# MCPH1 Microcephalin in Homo sapiens

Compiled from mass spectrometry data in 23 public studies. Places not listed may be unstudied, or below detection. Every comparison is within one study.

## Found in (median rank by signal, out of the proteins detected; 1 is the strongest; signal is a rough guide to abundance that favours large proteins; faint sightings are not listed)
D283 Med cells — no. 5000 of 9600 (1 study)
HEK293T cells — no. 4500 of 7500 (2 studies, 4200 to 4800)
Jurkat cells — no. 5100 of 8100 (2 studies, 4700 to 5500)
Huh7 cells — no. 4900 of 7400 (1 study)
induced pluripotent stem cells — no. 5100 of 7900 (2 studies, 4700 to 5500)
SEM cells — no. 5300 of 8100 (1 study)

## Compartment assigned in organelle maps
nucleus (UniProt gives cytoplasm and cytoskeleton) — NCI-H1568 cells

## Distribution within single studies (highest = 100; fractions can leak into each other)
BT-549 cells 100, HCC1569 cells 81, HCC1187 cells 76, HCC1937 cells 71, down to HCC70 cells 51
CAL-51 cells 100, HCC38 cells 85, SUM149PT cells 69, HCC1143 cells 54, down to MDA-MB-157 cells 40

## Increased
human HEK293T cells; MG132 vs DMSO in complete medium: 1.9-fold (n=4)
human JMSU1 bladder cancer cells; erdafitinib-resistant vs parental: 1.6-fold (n=3)

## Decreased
human A375 melanoma cells; vemurafenib (24 h) vs untreated: quantified only in untreated (n=3)
human KOLF2.1J iPSCs differentiated into neurons in culture; day 3 of neuronal differentiation vs undifferentiated iPSCs: 2.6-fold (n=5)
human KOLF2.1J iPSCs differentiated into neurons in culture; day 14 of neuronal differentiation vs undifferentiated iPSCs: quantified only in day 0 (n=5)
human KOLF2.1J iPSCs differentiated into neurons in culture; day 21 of neuronal differentiation vs undifferentiated iPSCs: quantified only in day 0 (n=5)
human KOLF2.1J iPSCs differentiated into neurons in culture; day 28 of neuronal differentiation vs undifferentiated iPSCs: quantified only in day 0 (n=5)
human Ff-I01 iPSCs differentiated into hepatocyte-like cells in 2D culture; day 17 of differentiation vs day 0 iPSCs: 4.2-fold (n=2)
human SU-DHL-6 diffuse large B cell lymphoma cells; EZH2 inhibitor vs DMSO: 2.1-fold (n=4)
human naive pluripotent stem cells differentiated in 2D culture toward trophectoderm; 2% DMSO vs N2B27 medium without DMSO: 1.8-fold

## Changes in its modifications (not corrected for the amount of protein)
S333 phosphorylation (Q8NEM0): human DLD-1 cells; 10% serum (10 min) vs untreated: 1.6-fold higher (n=4)
S333 phosphorylation (Q8NEM0): human NCI-H358 lung cancer cells; MRTX1257 (24 h) vs DMSO: 2.3-fold lower (n=4)
S333 phosphorylation (Q8NEM0): human MIA PaCa-2 pancreatic cancer cells; MRTX1257 (24 h) vs DMSO: 1.9-fold lower (n=4)
S333 phosphorylation (Q8NEM0): human PANC-1 pancreatic carcinoma cells; vvDD-IL2 vaccinia virus infection vs mock: 1.6-fold lower (n=4)
S333 phosphorylation (Q8NEM0): human pancreatic ductal adenocarcinoma cells; copanlisib (24 h) vs vehicle control (24 h): 2.4-fold lower (n=3)
S333 phosphorylation (Q8NEM0): human pancreatic ductal adenocarcinoma cells; copanlisib plus subasumstat (24 h) vs vehicle control (24 h): 2.3-fold lower (n=3)
S333 phosphorylation (Q8NEM0): human retinal pigment epithelial cells; USP7 inhibitor (2 h) vs untreated: 1.3-fold lower (n=3)
S333 phosphorylation (Q8NEM0): human pluripotent stem cells differentiating into cerebral organoids; 8 days vs 0 min of differentiation: 1.5-fold lower (n=4)
S483 phosphorylation (Q8NEM0): human BL-2 Burkitt lymphoma cells; 30 min anti-IgM stimulation vs unstimulated, both with DMSO solvent: 1.3-fold lower (n=2)
S548 phosphorylation (Q8NEM0): human RPE-1 retinal pigment epithelial cells; kinase-dead DYRK1A(K188R)-SFB vs wild-type DYRK1A-SFB overexpression: 2.1-fold higher (n=4)
T543 phosphorylation (Q8NEM0): human BL-2 Burkitt lymphoma cells; 30 min anti-IgM stimulation vs unstimulated, both with DMSO solvent: 1.7-fold higher (n=2)